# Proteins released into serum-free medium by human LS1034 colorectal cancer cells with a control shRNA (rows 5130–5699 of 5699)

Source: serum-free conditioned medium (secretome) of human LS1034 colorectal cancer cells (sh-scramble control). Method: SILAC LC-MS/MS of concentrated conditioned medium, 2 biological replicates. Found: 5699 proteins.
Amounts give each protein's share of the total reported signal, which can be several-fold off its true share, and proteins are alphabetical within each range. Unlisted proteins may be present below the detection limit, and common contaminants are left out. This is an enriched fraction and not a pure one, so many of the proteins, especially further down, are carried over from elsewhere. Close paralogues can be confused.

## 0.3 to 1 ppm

| gene | protein id |
| --- | --- |
| ACP3 | P15309 |
| ACTR6 | Q9GZN1 |
| AEBP1 | Q8IUX7 |
| ANKRD13A | Q8IZ07 |
| ANKRD22 | Q5VYY1 |
| AP1AR | Q63HQ0 |
| APOBEC3B | Q9UH17 |
| ARHGAP21 | Q5T5U3 |
| ARHGEF2 | Q92974 |
| ARHGEF39 | Q8N4T4 |
| ARMC8 | Q8IUR7 |
| ATG4B | Q9Y4P1 |
| ATXN1L | P0C7T5 |
| BICD2 | Q8TD16 |
| BIN3 | Q9NQY0 |
| BOD1 | Q96IK1 |
| BOLA3 | Q53S33 |
| BOP1 | Q14137 |
| BUB1 | O43683 |
| CBR4 | Q8N4T8 |
| CCDC134 | Q9H6E4 |
| CCDC9B | Q6ZUT6 |
| CDK13 | Q14004 |
| CDKN1C | P49918 |
| CEP135 | Q66GS9 |
| CERS2 | Q96G23 |
| CHMP2B | Q9UQN3 |
| CHP1 | Q99653 |
| CIZ1 | Q9ULV3 |
| CMTR1 | Q8N1G2 |
| COL4A5/COL4A1 | P29400 |
| CRTAP | O75718 |
| CTDSPL | O15194 |
| CTU2 | Q2VPK5 |
| DCUN1D5 | Q9BTE7 |
| DDX47 | Q9H0S4 |
| DDX51 | Q8N8A6 |
| DENND11 | A4D1U4 |
| DERPC | P0CG12 |
| DGKZ | Q13574 |
| DNAJC30 | Q96LL9 |
| DPM1 | O60762 |
| DRAP1 | Q14919 |
| DUS1L | Q6P1R4 |
| DUS2 | Q9NX74 |
| DUS4L | O95620 |
| ECT2 | Q9H8V3 |
| EGFL7 | Q9UHF1 |
| ELL | P55199 |
| EXOC3 | O60645 |
| EXPH5 | Q8NEV8 |
| FBXL17 | Q9UF56 |
| FERMT2 | Q96AC1 |
| FHOD1 | Q9Y613 |
| FOSL2 | P15408 |
| FZD1 | Q9UP38 |
| GDPD3 | Q7L5L3 |
| GEMIN7 | Q9H840 |
| GMIP | Q9P107 |
| GPRIN1 | Q7Z2K8 |
| GSTM2 | P28161 |
| GSTO2 | Q9H4Y5 |
| GTPBP1 | O00178 |
| GTPBP4 | Q9BZE4 |
| HELZ | P42694 |
| HOXB9 | P17482 |
| HSCB | Q8IWL3 |
| IBA57 | Q5T440 |
| IL2RG | P31785 |
| ING5 | Q8WYH8 |
| ISCU | Q9H1K1 |
| JMY | Q8N9B5 |
| JPH1 | Q9HDC5 |
| JUND | P17535 |
| KCTD3 | Q9Y597 |
| KDM4C | Q9H3R0 |
| KLHDC10 | Q6PID8 |
| KMT2B | Q9UMN6 |
| LCOR | Q96JN0 |
| LPIN3 | Q9BQK8 |
| LRCH4 | O75427 |
| LRRC27 | Q9C0I9 |
| LSS | P48449 |
| MAP1B | P46821 |
| MCRIP2 | Q9BUT9 |
| MED10 | Q9BTT4 |
| MED11 | Q9P086 |
| MED22 | Q15528 |
| MEP1B | Q16820 |
| MGRN1 | O60291 |
| MIA2 | Q96PC5 |
| MIPEP | Q99797 |
| MOSPD1 | Q9UJG1 |
| MSRB2 | Q9Y3D2 |
| MSTO1 | Q9BUK6 |
| MTFR1 | Q15390 |
| MTUS1 | Q9ULD2 |
| MYRF | Q9Y2G1 |
| NAT9 | Q9BTE0 |
| NCAPG2 | Q86XI2 |
| NDUFAF2 | Q8N183 |
| NDUFB10 | O96000 |
| NDUFS4 | O43181 |
| NEIL2 | Q969S2 |
| NF1 | P21359 |
| NF2 | P35240 |
| NFKBIB | Q15653 |
| NGDN | Q8NEJ9 |
| NGRN | Q9NPE2 |
| NOP58 | Q9Y2X3 |
| NUP133 | Q8WUM0 |
| NUP58 | Q9BVL2 |
| ODAD3 | A5D8V7 |
| OTUD7B | Q6GQQ9 |
| P4HTM | Q9NXG6 |
| PAPSS2 | O95340 |
| PDS5B | Q9NTI5 |
| PHKA1 | P46020 |
| PHYH | O14832 |
| PLEKHG6 | Q3KR16 |
| PMF1 | Q6P1K2 |
| PMM1 | Q92871 |
| PMPCA | Q10713 |
| POGZ | Q7Z3K3 |
| PPFIA3 | O75145 |
| PPP2R5C | Q13362 |
| PRORP | O15091 |
| PRPF31 | Q8WWY3 |
| PRR5 | P85299 |
| PTBP2 | Q9UKA9 |
| PTPN2 | P17706 |
| QPCTL | Q9NXS2 |
| R3HDM1 | Q15032 |
| RAB24 | Q969Q5 |
| RAB3IP | Q96QF0 |
| RAP2B | P61225 |
| RAPGEF1 | Q13905 |
| RASAL2 | Q9UJF2 |
| RASSF7 | Q02833 |
| RC3H1 | Q5TC82 |
| RNF128 | Q8TEB7 |
| RP9 | Q8TA86 |
| RPGRIP1 | Q96KN7 |
| RPL10 | P27635 |
| RPS6KB2 | Q9UBS0 |
| RSBN1L | Q6PCB5 |
| RSRC1 | Q96IZ7 |
| RXRA | P19793 |
| SDAD1 | Q9NVU7 |
| SGPL1 | O95470 |
| SH3TC1 | Q8TE82 |
| SHROOM1 | Q2M3G4 |
| SLC17A5 | Q9NRA2 |
| SLC35F6 | Q8N357 |
| SLC38A1 | Q9H2H9 |
| SNX25 | Q9H3E2 |
| SRFBP1 | Q8NEF9 |
| SSR4 | P51571 |
| SYDE2 | Q5VT97 |
| TAF5 | Q15542 |
| TBC1D4 | O60343 |
| TJAP1 | Q5JTD0 |
| TLDC2 | A0PJX2 |
| TNFAIP8 | O95379 |
| TNKS | O95271 |
| TNRC6B | Q9UPQ9 |
| TOMM22 | Q9NS69 |
| TRIM14 | Q14142 |
| TRIM3 | O75382 |
| TRNAU1AP | Q9NX07 |
| TSEN2 | Q8NCE0 |
| TUBB6 | Q9BUF5 |
| TULP3 | O75386 |
| UBE2Q2 | Q8WVN8 |
| UCKL1 | Q9NWZ5 |
| UFSP1 | Q6NVU6 |
| UGCG | Q16739 |
| UHRF2 | Q96PU4 |
| UPRT | Q96BW1 |
| UQCRB | P14927 |
| UTP20 | O75691 |
| UTP4 | Q969X6 |
| VEZF1 | Q14119 |
| VPS8 | Q8N3P4 |
| VSIG10 | Q8N0Z9 |
| WASHC4 | Q2M389 |
| ZBTB2 | Q8N680 |
| ZBTB21 | Q9ULJ3 |
| ZBTB9 | Q96C00 |
| ZCRB1 | Q8TBF4 |
| ZFAND3 | Q9H8U3 |
| ZFP64 | Q9NTW7 |
| ZFYVE9 | O95405 |
| ZNF106 | Q9H2Y7 |
| ZNF131 | P52739 |
| ZNF146 | Q15072 |
| ZYG11B | Q9C0D3 |

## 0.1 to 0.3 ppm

| gene | accession |
| --- | --- |
| ABCC1 | P33527 |
| ACOT13 | Q9NPJ3 |
| ACSF2 | Q96CM8 |
| ACSF3 | Q4G176 |
| ACSL1 | P33121 |
| AFF1 | P51825 |
| AGK | Q53H12 |
| AKNA | Q7Z591 |
| ALKBH2 | Q6NS38 |
| ALKBH8 | Q96BT7 |
| AMBRA1 | Q9C0C7 |
| AMPD3 | Q01432 |
| ANKRD10 | Q9NXR5 |
| ANKRD39 | Q53RE8 |
| ANKRD52 | Q8NB46 |
| AP4M1 | O00189 |
| ARHGAP29 | Q52LW3 |
| ARHGEF10 | O15013 |
| ARID1B | Q8NFD5 |
| ARL1 | P40616 |
| ARMH3 | Q5T2E6 |
| ARVCF | O00192 |
| B4GALT7 | Q9UBV7 |
| BIRC5 | O15392 |
| BLOC1S6 | Q9UL45 |
| BRCA1 | P38398 |
| BRD7 | Q9NPI1 |
| CASC3 | O15234 |
| CASD1 | Q96PB1 |
| CASP10 | Q92851 |
| CCDC117 | Q8IWD4 |
| CCDC32 | Q9BV29 |
| CCNY | Q8ND76 |
| CDC20 | Q12834 |
| CENPH | Q9H3R5 |
| CENPV | Q7Z7K6 |
| CEP164 | Q9UPV0 |
| CEP295 | Q9C0D2 |
| CEP76 | Q8TAP6 |
| CEP83 | Q9Y592 |
| CEP95 | Q96GE4 |
| CES3 | Q6UWW8 |
| CHML | P26374 |
| CHRD | Q9H2X0 |
| CNNM4 | Q6P4Q7 |
| CNST | Q6PJW8 |
| COA7 | Q96BR5 |
| COX15 | Q7KZN9 |
| CPA6 | Q8N4T0 |
| CTNNAL1 | Q9UBT7 |
| CTU1 | Q7Z7A3 |
| CWC22 | Q9HCG8 |
| DAB2IP | Q5VWQ8 |
| DACH1 | Q9UI36 |
| DAGLB | Q8NCG7 |
| DCAF10 | Q5QP82 |
| DCAF13 | Q9NV06 |
| DCAF6 | Q58WW2 |
| DDHD2 | O94830 |
| DDX20 | Q9UHI6 |
| DDX56 | Q9NY93 |
| DENND4A | Q7Z401 |
| DMXL2 | Q8TDJ6 |
| DNAAF5 | Q86Y56 |
| DOCK7 | Q96N67 |
| DPH1 | Q9BZG8 |
| DTX2 | Q86UW9 |
| DYNC2I2 | Q96EX3 |
| E4F1 | Q66K89 |
| EEF2K | O00418 |
| ELF3 | P78545 |
| ELP4 | Q96EB1 |
| ENGASE | Q8NFI3 |
| EP400 | Q96L91 |
| EPHB1 | P54762 |
| ERCC3 | P19447 |
| ESRP2 | Q9H6T0 |
| EZH2 | Q15910 |
| FAM199X | Q6PEV8 |
| FAM83G | A6ND36 |
| FBXL18 | Q96ME1 |
| FBXL8 | Q96CD0 |
| FBXO30 | Q8TB52 |
| FHIP1B | Q8N612 |
| FHIP2B | Q86V87 |
| FIBP | O43427 |
| FKBP7 | Q9Y680 |
| FLVCR1 | Q9Y5Y0 |
| GET4 | Q7L5D6 |
| GGCX | P38435 |
| GLB1L | Q6UWU2 |
| GLB1L2 | Q8IW92 |
| GOLPH3 | Q9H4A6 |
| GPR107 | Q5VW38 |
| GSTCD | Q8NEC7 |
| GTF2E2 | P29084 |
| GULP1 | Q9UBP9 |
| HAUS6 | Q7Z4H7 |
| HDAC3 | O15379 |
| HDAC4 | P56524 |
| HPS6 | Q86YV9 |
| HSD17B8 | Q92506 |
| IGF2BP3 | O00425 |
| IL17RB | Q9NRM6 |
| IL33 | O95760 |
| ILVBL | A1L0T0 |
| INPP5D | Q92835 |
| INTS9 | Q9NV88 |
| ISOC2 | Q96AB3 |
| ITGA9 | Q13797 |
| ITM2C | Q9NQX7 |
| ITPK1 | Q13572 |
| KANK2 | Q63ZY3 |
| KAT6A | Q92794 |
| KIF1B | O60333 |
| KLC3 | Q6P597 |
| KLF4 | O43474 |
| KLHL7 | Q8IXQ5 |
| KTI12 | Q96EK9 |
| LARS2 | Q15031 |
| LEF1 | Q9UJU2 |
| LIAS | O43766 |
| LMF1 | Q96S06 |
| LNX2 | Q8N448 |
| LPCAT2 | Q7L5N7 |
| LRCH3 | Q96II8 |
| MAP4K4 | O95819 |
| MBIP | Q9NS73 |
| MED12 | Q93074 |
| MED13 | Q9UHV7 |
| MED24 | O75448 |
| MED29 | Q9NX70 |
| MENT | Q9BUN1 |
| METTL13 | Q8N6R0 |
| METTL9 | Q9H1A3 |
| MICAL2 | O94851 |
| MIEF1 | Q9NQG6 |
| MMUT | P22033 |
| MOCS3 | O95396 |
| MOGS | Q13724 |
| MRPL33 | O75394 |
| MRPL35 | Q9NZE8 |
| MRPL51 | Q4U2R6 |
| MTHFR | P42898 |
| MTM1 | Q13496 |
| NARF | Q9UHQ1 |
| NBEAL1 | Q6ZS30 |
| NCOA7 | Q8NI08 |
| NDUFA12 | Q9UI09 |
| NFKB2 | Q00653 |
| NKD1 | Q969G9 |
| NMRK1 | Q9NWW6 |
| NOB1 | Q9ULX3 |
| NOTCH3 | Q9UM47 |
| NUP107 | P57740 |
| NUP85 | Q9BW27 |
| ODC1 | P11926 |
| OGDH | Q02218 |
| OSBPL2 | Q9H1P3 |
| OSBPL8 | Q9BZF1 |
| OTUD5 | Q96G74 |
| PABIR2 | Q7Z309 |
| PALS1 | Q8N3R9 |
| PARP12 | Q9H0J9 |
| PARP9 | Q8IXQ6 |
| PCDH11X/PCDH11Y | Q9BZA7 |
| PEBP4 | Q96S96 |
| PGAM5 | Q96HS1 |
| PGPEP1 | Q9NXJ5 |
| PHACTR2 | O75167 |
| PHC2 | Q8IXK0 |
| PIK3CA | P42336 |
| PIK3CB | P42338 |
| PIK3R1 | P27986 |
| PIK3R4 | Q99570 |
| PLCD1 | P51178 |
| PLCD3 | Q8N3E9 |
| PLD1 | Q13393 |
| PLEK2 | Q9NYT0 |
| PLEKHG3 | A1L390 |
| PLEKHN1 | Q494U1 |
| PMS1 | P54277 |
| PNKP | Q96T60 |
| PNO1 | Q9NRX1 |
| POLR2K | P53803 |
| PPP1R9B | Q96SB3 |
| PPP3CC | P48454 |
| PRKAG2 | Q9UGJ0 |
| PRR12 | Q9ULL5 |
| PTPN3 | P26045 |
| PUM3 | Q15397 |
| RAB11FIP3 | O75154 |
| RAB15 | P59190 |
| RAB17 | Q9H0T7 |
| RAB3GAP1 | Q15042 |
| RABGEF1 | Q9UJ41 |
| RABL3 | Q5HYI8 |
| RAD9A | Q99638 |
| RBM15B | Q8NDT2 |
| RFX5 | P48382 |
| RGL3 | Q3MIN7 |
| RHBDF2 | Q6PJF5 |
| RING1 | Q06587 |
| RIOK2 | Q9BVS4 |
| RMND5A | Q9H871 |
| RNF169 | Q8NCN4 |
| RPF2 | Q9H7B2 |
| RPGR | Q92834 |
| RRN3 | Q9NYV6 |
| RRP12 | Q5JTH9 |
| SAMD1 | Q6SPF0 |
| SAP130 | Q9H0E3 |
| SAP30L | Q9HAJ7 |
| SAPCD2 | Q86UD0 |
| SAR1B | Q9Y6B6 |
| SARS2 | Q9NP81 |
| SCO2 | O43819 |
| SECISBP2 | Q96T21 |
| SERINC3 | Q13530 |
| SGTB | Q96EQ0 |
| SH3BP5L | Q7L8J4 |
| SHROOM2 | Q13796 |
| SKA3 | Q8IX90 |
| SKIL | P12757 |
| SLC12A7 | Q9Y666 |
| SLC16A3 | O15427 |
| SLC1A4 | P43007 |
| SLC25A6 | P12236 |
| SLC35A3 | Q9Y2D2 |
| SLC7A8 | Q9UHI5 |
| SLCO2B1 | O94956 |
| SLX9 | Q9NSI2 |
| SMG1 | Q96Q15 |
| SMIM12 | Q96EX1 |
| SNIP1 | Q8TAD8 |
| SNTB1 | Q13884 |
| SOS1 | Q07889 |
| SPAST | Q9UBP0 |
| SPATA20 | Q8TB22 |
| SPC25 | Q9HBM1 |
| SPRYD7 | Q5W111 |
| SRP54 | P61011 |
| SS18L1 | O75177 |
| STAT5B/STAT5A | P51692 |
| STIM2 | Q9P246 |
| STK38 | Q15208 |
| SUZ12 | Q15022 |
| SYNPO | Q8N3V7 |
| SYTL4 | Q96C24 |
| TAF6 | P49848 |
| TARBP1 | Q13395 |
| TBC1D22B | Q9NU19 |
| TBCK | Q8TEA7 |
| TCF25 | Q9BQ70 |
| TCF3 | P15923 |
| TDRD7 | Q8NHU6 |
| TGFA | P01135 |
| THOC7 | Q6I9Y2 |
| TIMM10B | Q9Y5J6 |
| TLNRD1 | Q9H1K6 |
| TMCO6 | Q96DC7 |
| TMEM102 | Q8N9M5 |
| TMEM33 | P57088 |
| TMEM43 | Q9BTV4 |
| TMX1 | Q9H3N1 |
| TNFAIP3 | P21580 |
| TNFRSF10D | Q9UBN6 |
| TONSL | Q96HA7 |
| TOP3A | Q13472 |
| TOPBP1 | Q92547 |
| TP53BP2 | Q13625 |
| TRAP1 | Q12931 |
| TRAPPC6B | Q86SZ2 |
| TRIM36 | Q9NQ86 |
| TRIM38 | O00635 |
| TRIP13 | Q15645 |
| TSR1 | Q2NL82 |
| TSR3 | Q9UJK0 |
| TTC39B | Q5VTQ0 |
| TTF1 | Q15361 |
| TTI1 | O43156 |
| TTL | Q8NG68 |
| TUBGCP3 | Q96CW5 |
| UBE3C | Q15386 |
| UBE3D | Q7Z6J8 |
| UBR3 | Q6ZT12 |
| UBXN6 | Q9BZV1 |
| UNC13B | O14795 |
| USP34 | Q70CQ2 |
| UVSSA | Q2YD98 |
| VCF1 | Q969W3 |
| VDAC1 | P21796 |
| VPS33B | Q9H267 |
| VPS72 | Q15906 |
| VSIG10L | Q86VR7 |
| WASHC5 | Q12768 |
| WDFY3 | Q8IZQ1 |
| WDR20 | Q8TBZ3 |
| WDR46 | O15213 |
| WWC1 | Q8IX03 |
| WWP1 | Q9H0M0 |
| XPR1 | Q9UBH6 |
| YEATS4 | O95619 |
| YES1 | P07947 |
| ZC3H7B | Q9UGR2 |
| ZFPM1 | Q8IX07 |
| ZKSCAN1 | P17029 |
| ZMYND11 | Q15326 |
| ZNF185 | O15231 |
| ZNF239 | Q16600 |
| ZNF385A | Q96PM9 |
| ZWINT | O95229 |

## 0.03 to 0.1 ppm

| gene | accession |
| --- | --- |
| APAF1 | O14727 |
| ATP10B | O94823 |
| BRWD1 | Q9NSI6 |
| BTBD9 | Q96Q07 |
| CDK8 | P49336 |
| CYTH1 | Q15438 |
| DENND6A | Q8IWF6 |
| DNA2 | P51530 |
| DOCK5 | Q9H7D0 |
| EBP | Q15125 |
| ELMO2 | Q96JJ3 |
| ERCC6L | Q2NKX8 |
| EXOG | Q9Y2C4 |
| FA2H | Q7L5A8 |
| FAM193A | P78312 |
| IFT81 | Q8WYA0 |
| INAVA | Q3KP66 |
| INTS4 | Q96HW7 |
| IRAK4 | Q9NWZ3 |
| JADE3 | Q92613 |
| KIF20A | O95235 |
| MAP3K7 | O43318 |
| MAPK8IP3 | Q9UPT6 |
| OTULIN | Q96BN8 |
| PDCD7 | Q8N8D1 |
| PDHB | P11177 |
| PNPLA2 | Q96AD5 |
| PWWP2B | Q6NUJ5 |
| RFC2 | P35250 |
| RHBDF1 | Q96CC6 |
| RNF115 | Q9Y4L5 |
| SAMD4A | Q9UPU9 |
| SASH1 | O94885 |
| SELENOH | Q8IZQ5 |
| SENP6 | Q9GZR1 |
| SGO1 | Q5FBB7 |
| SH3BP2 | P78314 |
| SH3BP4 | Q9P0V3 |
| SHBG | P04278 |
| SLC38A9 | Q8NBW4 |
| SMC6 | Q96SB8 |
| SNAPIN | O95295 |
| SPATA2 | Q9UM82 |
| SPICE1 | Q8N0Z3 |
| SZRD1 | Q7Z422 |
| TBC1D9B | Q66K14 |
| TEPSIN | Q96N21 |
| TEX2 | Q8IWB9 |
| TICRR | Q7Z2Z1 |
| TRAPPC10 | P48553 |
| TRAPPC12 | Q8WVT3 |
| TTC39A | Q5SRH9 |
| TTI2 | Q6NXR4 |
| UBR2 | Q8IWV8 |
| WDR70 | Q9NW82 |
| WNK2 | Q9Y3S1 |
| XPNPEP3 | Q9NQH7 |
| ZGPAT | Q8N5A5 |
| ZNF217 | O75362 |

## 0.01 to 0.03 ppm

| gene | accession |
| --- | --- |
| BCAS1 | O75363 |
| HELB | Q8NG08 |